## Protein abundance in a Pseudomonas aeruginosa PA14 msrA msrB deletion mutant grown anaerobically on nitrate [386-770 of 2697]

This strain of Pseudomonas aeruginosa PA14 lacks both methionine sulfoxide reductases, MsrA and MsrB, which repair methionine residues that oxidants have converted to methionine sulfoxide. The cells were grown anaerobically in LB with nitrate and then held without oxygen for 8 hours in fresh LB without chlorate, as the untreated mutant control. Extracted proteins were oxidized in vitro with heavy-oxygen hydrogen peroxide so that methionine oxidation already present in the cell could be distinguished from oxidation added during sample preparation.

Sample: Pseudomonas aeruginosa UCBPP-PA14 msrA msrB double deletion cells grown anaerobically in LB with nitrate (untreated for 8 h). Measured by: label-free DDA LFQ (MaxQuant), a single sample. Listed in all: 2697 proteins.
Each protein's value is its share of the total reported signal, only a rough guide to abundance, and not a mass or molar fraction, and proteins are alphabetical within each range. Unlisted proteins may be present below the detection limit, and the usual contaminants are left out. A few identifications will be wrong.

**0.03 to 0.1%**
Acetate kinase (ackA) [Q02HZ4]; Acetyl-coenzyme A synthetase (acsA) [A0A0H2Z7A9]; Alginate biosynthesis regulatory protein AlgR (algR) [A0A0H2ZI20]; Shikimate dehydrogenase (NADP(+)) (aroE) [A0A0H2ZJY6]; Arginine/ornithine succinyltransferase AII subunit (aruG) [A0A0H2Z7B5]; Cold acclimation protein B (capB) [A0A0H2ZDX1]; Histidine kinase (cheA) [A0A0H2Z8U8]; Outer membrane protein assembly factor BamD (comL) [A0A0H2ZHK5]; Translational regulator CsrA (csrA) [Q02I65]; Putative carboxyl-terminal protease (ctpA) [A0A0H2ZIK7]; Transcriptional regulator CysB (cysB) [A0A0H2Z9D1]; Cysteine synthase (cysK) [A0A0H2ZCD7]; Serine-type D-Ala-D-Ala carboxypeptidase (dacC) [A0A0H2ZFH3]; 4-hydroxy-tetrahydrodipicolinate synthase (dapA) [A0A0H2Z7V1]; RNA polymerase-binding transcription factor DksA (dksA) [A0A0H2ZHR6].
Ecotin (eco) [Q02NQ8]; 3-hydroxydecanoyl-[acyl-carrier-protein] dehydratase (fabA) [Q02K95]; Putative 3-oxoacyl-(Acyl-carrier-protein) synthase III (fabH-2) [A0A0H2ZDW4]; Fructose-1,6-bisphosphatase class 1 (fbp) [Q02EQ6]; Transcriptional regulator FleQ (fleQ) [A0A0H2Z7X4]; Cell division protein FtsA (ftsA) [A0A0H2ZGN1]; Fumarate hydratase class II (fumC2) [A0A0H2Z7H8]; Phosphoglucosamine mutase (glmM) [Q02FS3]; Glutamate--tRNA ligase (gltX) [Q02PU7]; Glutathione reductase (gor) [A0A0H2ZA70]; 2,3-bisphosphoglycerate-independent phosphoglycerate mutase (gpmI) [Q02EN5]; Glutamate-1-semialdehyde 2,1-aminomutase (hemL) [Q02SE5]; Putative enzyme of heme biosynthesis (hemY) [A0A0H2ZJ68]; Histidine--tRNA ligase (hisS) [Q02RV6]; ATP phosphoribosyltransferase regulatory subunit (hisZ) [Q02F79].
Bifunctional protein HldE (hldE) [Q02F21]; Homoserine dehydrogenase (hom) [A0A0H2ZF44]; Dihydroxy-acid dehydratase (ilvD) [Q02U62]; 4-hydroxy-3-methylbut-2-en-1-yl diphosphate synthase (flavodoxin) (ispG) [Q02RV7]; NAD-dependent malic enzyme (maeA) [Q02QW0]; Methionine aminopeptidase (map) [A0A0H2ZER3]; Efflux pump membrane transporter (mexB) [A0A0H2ZLB4]; Molybdenum cofactor biosynthesis protein B (moaB2) [A0A0H2ZBX7]; UDP-N-acetylglucosamine 1-carboxyvinyltransferase (murA) [Q02GZ1]; UDP-N-acetylmuramoylalanine--D-glutamate ligase (murD) [A0A0H2ZGX6]; Putative c-type cytochrome (nirN) [A0A0H2ZLC5]; Two-component response regulator OmpR (ompR) [A0A0H2ZIR0]; Osmotically inducible lipoprotein OsmE (osmE) [A0A0H2ZIC6]; Putative chemotaxis transducer (PA14_02270) [A0A0H2ZKB6]; Transcriptional regulator (PA14_04010) [A0A0H2ZKB4].
Putative peptidase (PA14_04870) [A0A0H2ZK22]; DUF4426 domain-containing protein (PA14_05060) [A0A0H2ZK38]; Putative acetyltransferase, GNAT family (PA14_06250) [A0A0H2ZL23]; Putative acyl-CoA dehydrogenase (PA14_09630) [A0A0H2ZG42]; Putative ABC-type transport protein, periplasmic c (PA14_14390) [A0A0H2ZE55]; Zinc-type alcohol dehydrogenase-like protein (PA14_18160) [A0A0H2ZEJ8]; Polyphosphate kinase-2-related domain-containing protein (PA14_19410) [A0A0H2ZE52]; Putative zinc-binding dehydrogenase (PA14_23420) [A0A0H2ZDI1]; MOSC domain-containing protein (PA14_24980) [A0A0H2ZD90]; Putative chemotaxis transducer (PA14_26280) [A0A0H2ZBP7]; Putative ATPase, AAA family (PA14_29130) [A0A0H2ZB44]; Putative hydrolase (PA14_29230) [A0A0H2ZCC5]; Putative chemotaxis transducer (PA14_29760) [A0A0H2ZC87]; Putative chemotaxis transducer (PA14_29800) [A0A0H2ZC84]; Putative Zn-dependent oxidoreductase (PA14_32420) [A0A0H2ZBQ3].
Putative non-ribosomal peptide synthetase (PA14_34840) [A0A0H2ZB73]; Probable carbamoyl transferase (PA14_37745) [A0A0H2ZLL2]; Bacteriohemerythrin (PA14_42860) [Q02KG3]; Putative short-chain dehydrogenase (PA14_46890) [A0A0H2Z8P8]; Histidine kinase (PA14_49420) [A0A0H2Z8B4]; Probable outer membrane protein (PA14_49900) [A0A0H2Z6V5]; Probable transcriptional regulatory protein PA14_51810 (PA14_51810) [Q02IC6]; N-acetylmuramoyl-L-alanine amidase domain-containing protein (PA14_53820) [A0A0H2Z601]; Putative short chain dehydrogenase (PA14_57050) [A0A0H2ZGM0]; Putative lipoprotein (PA14_57480) [A0A0H2ZGY2]; Probable metallopeptidase (PA14_58375) [A0A0H2ZM75]; Uncharacterized protein (PA14_59840) [A0A0H2ZH89]; Putative carbamoyltransferase (PA14_66170) [A0A0H2ZIJ0]; Putative universal stress protein (PA14_66460) [A0A0H2ZIN6]; Putative ABC transporter, periplasmic amino acid-binding protein (PA14_68070) [A0A0H2ZIL8].
Putative beta-ketoacyl synthase (PA14_68360) [A0A0H2ZIZ0]; Probable chromosome-partitioning protein ParB (parB) [A0A0H2ZJW9]; Pyridoxine/pyridoxamine 5'-phosphate oxidase (pdxH) [Q02IL5]; Aminopeptidase P (pepP) [A0A0H2ZJ38]; Phenylalanine--tRNA ligase alpha subunit (pheS) [Q02NN7]; Phenylalanine--tRNA ligase beta subunit (pheT) [A0A0H2ZC85]; Probable phenazine-specific methyltransferase (phzM) [A0A0H2ZG51]; Type IV pilus response regulator PilH (pilH) [A0A0H2ZKW2]; Oligopeptidase A (prlC) [A0A0H2ZK71]; Gamma-glutamyl phosphate reductase (proA) [Q02SH4]; Amidophosphoribosyltransferase (purF) [A0A0H2ZC62]; Formate-dependent phosphoribosylglycinamide formyltransferase (purT) [Q02RM4]; Orotate phosphoribosyltransferase (pyrE) [Q02E31]; Protein RecA (recA) [Q02R89]; ATP-dependent RNA helicase RhlE (rhlE) [A0A0H2ZK67].
6,7-dimethyl-8-ribityllumazine synthase (ribH) [Q02SM0]; Phosphoserine aminotransferase (serC) [Q02PX3]; Putative ornithine decarboxylase (speC) [A0A0H2ZGX3]; Soluble pyridine nucleotide transhydrogenase (sthA) [Q02PF5]; Inositol-1-monophosphatase (suhB) [A0A0H2ZE36]; Threonine synthase (thrC) [A0A0H2ZET1]; Thioredoxin (trxA) [A0A0H2ZIU3]; Putative toluene tolerance protein (ttg2D) [A0A0H2ZGS4]; Tyrosine--tRNA ligase (tyrZ) [A0A0H2ZKQ1]; Ubiquinone/menaquinone biosynthesis C-methyltransferase UbiE (ubiE) [Q02EV4]; Ubiquinone biosynthesis protein UbiV (ubiV) [A0A0H2ZFI8]; Acyl-coenzyme A dehydrogenase (yafH) [A0A0H2ZCS3]; Putative sporulation protein (ycgB) [A0A0H2ZLS6]; Ribosome-binding ATPase YchF (ychF) [A0A0H2ZHQ7].

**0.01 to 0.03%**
Acetyl-coenzyme A carboxylase carboxyl transferase subunit beta (accD) [Q02PS5]; Putative acyl-CoA dehydrogenase (acdA) [A0A0H2ZBW4]; S-(hydroxymethyl)glutathione dehydrogenase (adhC) [A0A0H2ZDH3]; AMP nucleosidase (amn) [A0A0H2ZFN6]; Acetylglutamate kinase (argB) [Q02E39]; N-acetyl-gamma-glutamyl-phosphate reductase (argC) [Q02TA4]; Ornithine carbamoyltransferase (argF) [A0A0H2ZEJ6]; Argininosuccinate lyase (argH) [Q02EA0]; 3-phosphoshikimate 1-carboxyvinyltransferase (aroA) [A0A0H2ZDN7]; Aspartate-semialdehyde dehydrogenase (asd) [A0A0H2ZDK9]; Putative asparagine synthetase, glutamine-hydrolyzing (asnB) [A0A0H2ZEF2]; Aspartate ammonia-lyase (aspA) [A0A0H2ZJ98]; Succinylglutamate desuccinylase (astE) [Q02I61]; ATP synthase subunit a (atpB) [Q02DE8]; ATP synthase subunit delta (atpH) [Q02DF1].
Thioredoxin peroxidase (bcp) [A0A0H2Z7L7]; 3-hydroxybutyrate dehydrogenase (bdhA) [A0A0H2ZA47]; Oxygen-dependent choline dehydrogenase (betA) [Q02DZ0]; Dihydrolipoamide acetyltransferase component of pyruvate dehydrogenase complex (bkdB) [A0A0H2ZB21]; Carbamoyl-phosphate synthase small chain (carA) [A0A0H2ZHP2]; Two-component response regulator CbrB (cbrB) [A0A0H2ZI15]; Protein-glutamate methylesterase/protein-glutamine glutaminase (cheB) [A0A0H2Z912]; Phosphopantetheine adenylyltransferase (coaD) [Q02U51]; Putative cobalamin biosynthesis protein cobW (cobW) [A0A0H2ZD37]; 3-demethoxyubiquinol 3-hydroxylase (coq7) [Q02TB1]; Chitin-binding protein CbpD (cpbD) [Q02I11]; CRISPR-associated protein Csy1 (csy1) [Q02ML9]; CRISPR-associated protein Csy2 (csy2) [Q02MM0]; Putative methyl-accepting chemotaxis transducer (ctpH) [A0A0H2ZAL1]; Putative transcriptional regulator (cueR) [A0A0H2ZHX9].
Multifunctional fusion protein (cysN) [A0A0H2ZGI7]; Sulfate-binding protein of ABC transporter (cysP) [A0A0H2Z953]; Cysteine--tRNA ligase (cysS) [Q02KT6]; Alanine racemase (dadX) [A0A0H2ZJ23]; 2,3,4,5-tetrahydropyridine-2,6-dicarboxylate N-succinyltransferase (dapD) [A0A0H2ZEK0]; GTPase Der (der) [Q02RV3]; Chromosomal replication initiator protein DnaA (dnaA) [Q02V80]; Probable D-serine dehydratase (dsdA) [Q02QJ1]; 1-deoxy-D-xylulose-5-phosphate synthase (dxs) [Q02SL1]; GTPase Era (era) [Q02HS3]; Esterase EstA (estA) [A0A0H2ZIU7]; Putative iron ABC transporter, periplasmic iron-binding protein (fbpA) [A0A0H2ZIS4]; Formate dehydrogenase-O, major subunit (fdnG) [A0A0H2ZL50]; Signal recognition particle protein (ffh) [A0A0H2ZF03]; Flavohemoprotein (fhp) [A0A0H2ZC95].
Flagellar synthesis regulator FleN (fleN) [A0A0H2Z8F9]; Putative binding protein component of ABC transporter (fliY) [A0A0H2ZKP3]; ATP-dependent zinc metalloprotease FtsH (ftsH) [A0A0H2ZGU2]; Fumarate hydratase class I (fumA) [A0A0H2ZFE6]; Ferric uptake regulation protein (fur) [A0A0H2ZHX0]; Glyceraldehyde-3-phosphate dehydrogenase (gapA) [A0A0H2ZDK8]; Putative glyceraldehyde-3-phosphate dehydrogenase (gapB) [A0A0H2ZBA0]; Glutaryl-CoA dehydrogenase (gcdH) [A0A0H2ZL63]; Glycine cleavage system H protein (gcvH1) [A0A0H2ZJ30]; Glycine cleavage system H protein (gcvH2) [A0A0H2ZLK7]; Glycine dehydrogenase (decarboxylating) (gcvP1) [A0A0H2ZJ29]; Aminomethyltransferase (gcvT1) [A0A0H2ZIT3]; Glutathione hydrolase proenzyme (ggt) [A0A0H2Z8J7]; Glutamine--fructose-6-phosphate aminotransferase [isomerizing] (glmS) [A0A0H2ZJZ3]; Bifunctional protein GlmU (glmU) [Q02DF6].
Lactoylglutathione lyase (gloA3) [A0A0H2ZIJ3]; Glycerol kinase (glpK) [A0A0H2ZEM7]; Putative ATP-binding component of ABC transporter (gltL) [A0A0H2Z8P3]; Glycine--tRNA ligase alpha subunit (glyQ) [Q02V72]; Alpha subunit of geranoyl-CoA carboxylase, GnyA (gnyA) [A0A0H2ZA94]; Acyl-CoA carboxyltransferase beta chain (gnyB) [A0A0H2ZA59]; Citronelloyl-CoA dehydrogenase, GnyD (gnyD) [A0A0H2ZAG9]; Putative prophage major tail sheath protein (gpFI) [Q02TE1]; Glutathione synthetase (gshB) [A0A0H2ZK52]; RNA polymerase-associated protein RapA (hepA) [A0A0H2ZCQ4]; Histidinol dehydrogenase (hisD) [A0A0H2ZGJ2]; Putative small heat shock protein (ibpA) [A0A0H2ZDI9]; Inhibitor of cysteine peptidase (icp) [A0A0H2Z7B6]; Integration host factor subunit alpha (ihfA) [Q02NN5]; L-threonine dehydratase (ilvA1) [A0A0H2ZL26].
Translation initiation factor IF-1 (infA) [Q02NB1]; Octylprenyl diphosphate synthase (ispB) [A0A0H2ZGA4]; 2-dehydro-3-deoxyphosphooctonate aldolase (kdsA) [Q02RA8]; Leucine dehydrogenase (ldh) [A0A0H2ZEE5]; 2-isopropylmalate synthase (leuA) [A0A0H2ZF63]; 3-isopropylmalate dehydrogenase (leuB) [A0A0H2ZDG4]; 3-isopropylmalate dehydratase small subunit (leuD) [Q02PT3]; DNA ligase (ligA) [Q02K12]; Outer-membrane lipoprotein carrier protein (lolA) [Q02NA6]; Lipoprotein-releasing system ATP-binding protein LolD (lolD) [A0A0H2ZD68]; Dihydrolipoyl dehydrogenase (lpdV) [A0A0H2ZB32]; Lipopolysaccharide biosynthetic protein LpxO2 (lpxO2) [A0A0H2Z7E1]; L-threonine aldolase (ltaA) [A0A0H2ZJK0]; Diaminopimelate decarboxylase (lysA) [A0A0H2ZJ02]; Aspartokinase (lysC) [A0A0H2Z678].
Methylenetetrahydrofolate reductase (metF) [A0A0H2ZKY2]; Methionine synthase (metH) [A0A0H2Z8S1]; HTH-type transcriptional regulator MetR (metR) [A0A0H2ZEN1]; Homocysteine synthase (metY) [A0A0H2ZHF7]; O-succinylhomoserine sulfhydrylase (metZ) [A0A0H2ZDH9]; Transcription-repair-coupling factor (mfd) [A0A0H2ZD58]; Magnesium transporter MgtE (mgtE) [A0A0H2Z7D2]; Putative aldehyde dehydrogenase (mmsA) [A0A0H2ZJV2]; Probable malate:quinone oxidoreductase (mqoB) [A0A0H2ZHI8]; Iron-sulfur cluster carrier protein (mrp) [A0A0H2ZL81]; Large-conductance mechanosensitive channel (mscL) [Q02G63]; Negative regulator for alginate biosynthesis MucB (mucB) [A0A0H2Z6T8]; UDP-N-acetylmuramate--L-alanine ligase (murC) [Q02H29]; UDP-N-acetylmuramoyl-L-alanyl-D-glutamate--2,6-diaminopimelate ligase (murE) [A0A0H2ZGP8]; UDP-N-acetylmuramoyl-tripeptide--D-alanyl-D-alanine ligase (murF) [A0A0H2ZGN5].
DNA mismatch repair protein MutS (mutS) [Q02R92]; Putative pyrophosphohydrolase (mutT) [A0A0H2ZGM7]; NH(3)-dependent NAD(+) synthetase (nadE) [Q02F98]; Putative nitrite extrusion protein (narK1) [A0A0H2ZFF5]; Fe/S biogenesis protein NfuA (nfuA) [Q02KZ2]; Siroheme decarboxylase (nirH) [A0A0H2ZKR1]; Heme d1 biosynthesis protein NirJ (nirJ) [A0A0H2ZLJ1]; ATP/GTP binding protein NosF (nosF) [A0A0H2ZDY7]; NosR Regulatory protein for N2O reductase (nosR) [A0A0H2ZE64]; Putative DP compound hydrolase (nudE) [A0A0H2ZIP8]; NADH dehydrogenase I subunit E (nuoE) [A0A0H2ZC94]; NADH-quinone oxidoreductase subunit I (nuoI) [Q02ND6]; Putative transcarboxylase subunit (oadA) [A0A0H2ZJA2]; GTPase Obg (obg) [Q02GB1]; Porin (opbA) [A0A0H2Z9X9].
Putative oxidoreductase (ordL) [A0A0H2ZCL9]; Putative lysin domain (PA14_00210) [A0A0H2ZJL6]; DUF1993 domain-containing protein (PA14_00670) [A0A0H2ZJX7]; Gly-zipper_Omp domain-containing protein (PA14_00820) [A0A0H2ZJZ5]; Putative RND efflux membrane fusion protein (PA14_01960) [A0A0H2ZJX6]; DUF3944 domain-containing protein (PA14_03360) [A0A0H2ZK79]; Probable periplasmic polyamine binding protein (PA14_03855) [A0A0H2ZM12]; Putative oxidoreductase, FAD-binding (PA14_04140) [A0A0H2ZJW5]; Putative zinc protease (PA14_04890) [A0A0H2ZL01]; Probable cystathionine gamma-lyase (PA14_05230) [A0A0H2ZKV7]; Zn_protease domain-containing protein (PA14_06040) [A0A0H2ZK97]; PPM-type phosphatase domain-containing protein (PA14_06150) [A0A0H2ZLF5]; Putative acyl-CoA dehydrogenase (PA14_06640) [A0A0H2ZKD5]; Putative acetolactate synthase large subunit (PA14_09820) [A0A0H2ZGB4]; AMP nucleosidase (PA14_10730) [A0A0H2ZFT2].
Putative short chain dehydrogenase (PA14_11130) [A0A0H2ZFW6]; Probable acetyltransferase (PA14_11750) [A0A0H2ZFJ6]; Oxidoreductase (PA14_11890) [A0A0H2ZFS5]; DUF1329 domain-containing protein (PA14_13140) [A0A0H2ZFA6]; Putative periplasmic transport protein (PA14_14230) [A0A0H2ZFG4]; Putative Rrf2 family protein (PA14_14710) [A0A0H2ZFC9]; DEAD/DEAH-box helicase domain-containing protein (PA14_15590) [A0A0H2ZEV3]; AAA_13 domain-containing protein (PA14_15610) [A0A0H2ZF34]; Putative phage shock protein (PA14_16150) [A0A0H2ZES6]; Flotillin family protein (PA14_16180) [A0A0H2ZEZ8]; DUF4340 domain-containing protein (PA14_16910) [A0A0H2ZET6]; Putative arsenate reductase, glutaredoxin family (PA14_16970) [A0A0H2ZET0]; Putative metallo-beta-lactamase superfamily protein (PA14_17570) [A0A0H2ZET8]; STAS-domain containing protein PA14_20770 (PA14_20770) [Q02QI1]; Putativ isomerase (PA14_20960) [A0A0H2ZE61].
Putative membrane fusion protein (PA14_21290) [A0A0H2ZCP8]; Putative transcriptional regulator, LysR family (PA14_22470) [A0A0H2ZDR5]; Putative periplasmic inhibitor/zinc-resistance associated protein (PA14_22740) [A0A0H2ZDL8]; Putative heparinase (PA14_23430) [A0A0H2ZDM9]; Putative lipoprotein (PA14_24880) [A0A0H2ZD09]; Probable lipid kinase YegS-like (PA14_24970) [Q02PI7]; Electron transfer flavoprotein-ubiquinone oxidoreductase (PA14_25840) [A0A0H2ZCU5]; Alpha/beta hydrolase (PA14_26190) [A0A0H2ZD01]; Putative metallo-beta-lactamase family protein (PA14_26350) [A0A0H2ZBP2]; Putative outer membrane protein (PA14_26560) [A0A0H2ZCY0]; Putative methyl-accepting chemotaxis transducer (PA14_30820) [A0A0H2ZBX1]; DUF2383 domain-containing protein (PA14_36530) [A0A0H2Z9L3]; Putative cysteine proteases (PA14_38080) [A0A0H2ZAC4]; Putative chemotaxis transducer (PA14_39560) [A0A0H2ZAB0]; Putative short-chain dehydrogenase (PA14_40890) [A0A0H2ZA18].
Putative Enoyl-CoA hydratase (PA14_40980) [A0A0H2Z9J3]; Macro domain-containing protein (PA14_41970) [A0A0H2Z8J8]; Putative ClpA/B-type protease (PA14_42980) [A0A0H2Z8C7]; Putative methyl-accepting chemotaxis transducer (PA14_43710) [A0A0H2Z8Y8]; START domain-containing protein (PA14_44080) [A0A0H2Z976]; Lipoprotein (PA14_46520) [A0A0H2Z7I2]; Glutathione peroxidase (PA14_47550) [A0A0H2Z792]; Probable transglycolase (PA14_49280) [A0A0H2Z802]; Acetyl-CoA carboxylase alpha subunit (PA14_50500) [A0A0H2Z7J5]; Tetratricopeptide repeat protein (PA14_50570) [A0A0H2Z7S6]; Putative pterin-4-alpha-carbinolamine dehydratase (PA14_53000) [Q02I31]; DSBA domain-containing protein (PA14_53160) [A0A0H2Z6Y2]; OmpA-like domain-containing protein (PA14_53500) [A0A0H2Z614]; Uncharacterized protein (PA14_53590) [A0A0H2Z750]; Folate-binding protein (PA14_54480) [A0A0H2Z6Z5].
Probable enoyl-CoA hydratase/isomerase (PA14_54660) [A0A0H2Z6R7]; DUF721 domain-containing protein (PA14_57250) [A0A0H2ZGX0]; Putative secreted lipoprotein (PA14_57510) [A0A0H2ZGN9]; Putative cytochrome c1 (PA14_57540) [A0A0H2ZGH7]; MlaD domain-containing protein (PA14_57850) [A0A0H2ZFP5]; Putative membrane protein (PA14_58250) [A0A0H2ZGM4]; Putative DNA-binding response regulator (PA14_58300) [A0A0H2ZFT6]; Putative methyl-accepting chemotaxis protein (PA14_58650) [A0A0H2ZGY1]; Endopeptidase La (PA14_60550) [A0A0H2ZH67]; DUF465 domain-containing protein (PA14_61010) [A0A0H2ZGF1]; Putative lipoprotein (PA14_61290) [A0A0H2ZHI0]; Putative methyl-accepting chemotaxis protein (MCP) (PA14_61300) [A0A0H2ZGH1]; Renalase (PA14_61600) [A0A0H2ZHK3]; Tetratricopeptide repeat protein (PA14_61720) [A0A0H2ZHF6]; Chromosome partitioning protein ParA (PA14_61990) [A0A0H2ZHJ7].
DUF748 domain-containing protein (PA14_62650) [A0A0H2ZI19]; CsbD domain-containing protein (PA14_62680) [A0A0H2ZGT7]; Putative two-component response regulator (PA14_63210) [A0A0H2ZHQ4]; Putative short-chain dehydrogenase (PA14_63270) [A0A0H2ZHQ9]; Putative lipoprotein (PA14_63340) [A0A0H2ZHZ2]; Putative oxidoreductase (PA14_64840) [A0A0H2ZH69]; Putative methyl-accepting chemotaxis protein (PA14_64920) [A0A0H2ZIA7]; Molecular chaperone (PA14_65520) [A0A0H2ZI89]; N-acetylglucosaminylphosphatidylinositol deacetylase (PA14_66140) [A0A0H2ZHE2]; Putative glycosyl transferase (PA14_66160) [A0A0H2ZIL6]; Putative methyl-accepting chemotaxis transducer (PA14_67010) [A0A0H2ZIR1]; Putative amino acid ABC transporter, periplasmic amino acid-binding protein (PA14_67050) [A0A0H2ZIR8]; DUF3999 domain-containing protein (PA14_67520) [A0A0H2ZIU9]; Probable c4-dicarboxylate-binding protein (PA14_68260) [A0A0H2ZHP8]; Putative transcriptional regulator, LysR family (PA14_70560) [A0A0H2ZI92].
Putative amidase (PA14_72660) [A0A0H2ZJT4]; Pantothenate synthetase (panC) [Q02FU2]; Proline iminopeptidase (pap) [A0A0H2ZIR6]; DNA topoisomerase 4 subunit A (parC) [A0A0H2ZL55]; Poly(A) polymerase I (pcnB) [A0A0H2ZHV5]; Glucose-6-phosphate isomerase (pgi) [Q02FU0]; Poly(3-hydroxyalkanoic acid) synthase 1 (phaC1) [A0A0H2ZIG5]; Poly(3-hydroxyalkanoic acid) synthase 2 (phaC2) [A0A0H2ZIE8]; Bifunctional chorismate mutase/prephenate dehydratase (pheA) [A0A0H2ZDL6]; Two-component response regulator PhoP (phoP) [A0A0H2Z7U0]; Probable phenazine biosynthesis protein (phzB1) [A0A0H2ZGA6]; Phenazine biosynthesis protein PhzB 2 (phzB2) [Q02L47]; Probable phenazine biosynthesis protein (phzF1) [A0A0H2ZGI5]; Type 4 fimbrial biogenesis protein PilM (pilM) [A0A0H2ZID6]; Type 4 fimbrial biogenesis protein PilN (pilN) [A0A0H2ZHG7].
PmbA protein (pmbA) [A0A0H2ZH23]; DNA polymerase I (polA) [A0A0H2ZJK7]; Phosphoenolpyruvate carboxylase (ppc) [A0A0H2ZEW7]; Exopolyphosphatase (ppx) [A0A0H2ZJ54]; PqsB (pqsB) [A0A0H2Z7K6]; Glutamate 5-kinase (proB) [Q02GB2]; 2-methylcitrate dehydratase (prpD) [A0A0H2Z5Z3]; Ribose-phosphate pyrophosphokinase (prs) [A0A0H2ZHV4]; Phosphoenolpyruvate--protein phosphotransferase (ptsP) [A0A0H2ZKE1]; Phosphoribosylamine--glycine ligase (purD) [A0A0H2ZI48]; Bifunctional purine biosynthesis protein PurH (purH) [Q02FG6]; N5-carboxyaminoimidazole ribonucleotide synthase (purK) [A0A0H2ZIH0]; Phosphoribosylformylglycinamidine cyclo-ligase (purM) [Q02IA6]; Dihydroorotase (pyrC) [Q02QZ8]; Uridylate kinase (pyrH) [Q02RC6].
Recombination-associated protein RdgC (rdgC) [Q02Q95]; DNA replication and repair protein RecF (recF) [Q02V78]; GTP pyrophosphokinase (relA) [A0A0H2Z7P3]; ATP-dependent RNA helicase RhlB (rhlB) [Q02S21]; Acylhomoserine lactone dependent transcriptional regulator (rhlR) [A0A0H2ZEG8]; Ribosome modulation factor (rmf) [A0A0H2ZDC6]; dTDP-4-dehydrorhamnose 3,5-epimerase (rmlC) [A0A0H2ZIY2]; Large ribosomal subunit protein bL12 (rplL) [Q02T88]; Large ribosomal subunit protein uL29 (rpmC) [Q02T72]; Small ribosomal subunit protein bS6 (rpsF) [Q02F83]; Ribosomal RNA small subunit methyltransferase H (rsmH) [Q02H20]; 3-oxoadipate CoA-transferase (scoA) [A0A0H2ZAG0]; Succinate dehydrogenase cytochrome b556 subunit (sdhC) [A0A0H2Z8W2]; Succinate dehydrogenase hydrophobic membrane anchor subunit (sdhD) [A0A0H2Z9F0]; Protein-export protein SecB (secB) [Q02EN8].
Protein translocase subunit SecY (secY) [A0A0H2ZGC8]; Chromosome partition protein Smc (smc) [A0A0H2Z913]; Putative protease (sohB) [A0A0H2Z9K2]; Guanosine-3,5-bis(diphosphate) 3-pyrophosphohydrolase (spoT) [A0A0H2ZJ42]; Polyamine transport protein (spuE) [A0A0H2ZL00]; Thiazole synthase (thiG) [Q02U32]; Tol-Pal system protein TolQ (tolQ) [A0A0H2Z7H3]; Protein TonB (tonB) [A0A0H2ZJP3]; Triosephosphate isomerase (tpiA) [Q02FS4]; Tryptophan synthase alpha chain (trpA) [Q02V45]; Tryptophan--tRNA ligase (trpS) [A0A0H2ZGQ0]; Putative thioredoxin (trx-1) [A0A0H2ZEP3]; Ubiquinone biosynthesis O-methyltransferase (ubiG) [Q02PX7]; Uracil-DNA glycosylase (ung) [Q02HQ1]; Uracil phosphoribosyltransferase (upp) [Q02G28].
UvrABC system protein A (uvrA) [A0A0H2ZF88]; UvrABC system protein B (uvrB) [A0A0H2ZC86]; Cyclic AMP receptor-like protein (vfr) [A0A0H2ZLY6]; Putative methyl-accepting chemotaxis transducer (wspA) [A0A0H2ZEY3]; General secretion pathway protein D (xcpQ) [A0A0H2ZDH6]; Xanthine phosphoribosyltransferase (xpt) [Q02E64]; Pseudouridine synthase (yciL) [A0A0H2ZDJ6]; Putative acyl-CoA thiolase (yfcY) [A0A0H2ZGW6]; Putative alpha helix protein (yicC) [A0A0H2ZJF5]; Cell division protein ZipA (zipA) [Q02K11]; Glucose-6-phosphate 1-dehydrogenase (zwf) [A0A0H2ZDP9].